**Rnft2 – RING finger and transmembrane domain-containing protein 2 in Mus musculus**

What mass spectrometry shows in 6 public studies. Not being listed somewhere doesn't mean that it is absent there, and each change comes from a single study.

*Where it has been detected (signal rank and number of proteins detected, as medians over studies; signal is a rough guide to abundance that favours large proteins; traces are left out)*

cortical neurons; no. 3400 of 6900 (1 study)
primary neurons; no. 4600 of 9200 (1 study)
cerebral cortex; no. 4900 of 8600 (1 study)

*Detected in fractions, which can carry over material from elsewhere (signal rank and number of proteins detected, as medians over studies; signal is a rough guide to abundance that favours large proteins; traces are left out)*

cortical neurons, membranes; no. 390 of 1900 (1 study)

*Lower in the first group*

brain of C57BL/6J mice | 4 weeks vs 1 week of age | 1.9-fold (n=9)

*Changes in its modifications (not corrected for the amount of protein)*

S139 phosphorylation (Q3UF64): cultured hippocampal neurons from mouse embryos (DIV21) | high KCl (56 mM, 5 min) vs low KCl (5.6 mM, 5 min) | 1.7-fold higher (n=4)
S35 phosphorylation (Q3UF64): cultured hippocampal neurons from mouse embryos (DIV21) | high KCl (56 mM, 5 min) vs low KCl (5.6 mM, 5 min) | 1.9-fold higher (n=4)